Yarrowia lipolytica W29 proteome at 16 h versus 8 h of culture

Wild-type Yarrowia lipolytica W29, an oleaginous yeast used as a host for lipid engineering, was sampled at several times during culture. This comparison sets cells at 16 h against cells at 8 h. Whole-cell soluble proteins were quantified by TMTpro isobaric labelling.

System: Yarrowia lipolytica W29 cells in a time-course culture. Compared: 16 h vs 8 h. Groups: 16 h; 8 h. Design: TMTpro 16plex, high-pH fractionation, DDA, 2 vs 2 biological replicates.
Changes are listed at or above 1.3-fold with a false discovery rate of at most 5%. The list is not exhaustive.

Of 3972 proteins tested, none was higher and 2 lower in “16 h” than in “8 h”.

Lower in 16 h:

| Id | Description | Fold | Replicates agreeing |
| --- | --- | --- | --- |
| YALI_ATCC20460_B008890.1 | Note:Similar to YALI0B21846g 4-hydroxyphenylpyruvate dioxygenase (Yarrowia lipolytica (strain CLIB 122 / E 150)) | 6.1× | 2/2 |
| SOD1 | Note:Similar to SOD1 Superoxide dismutase | 5.5× | 2/2 |

Two proteins pass the test, both lower at 16 h: a 4-hydroxyphenylpyruvate dioxygenase of tyrosine catabolism and the Cu/Zn superoxide dismutase SOD1.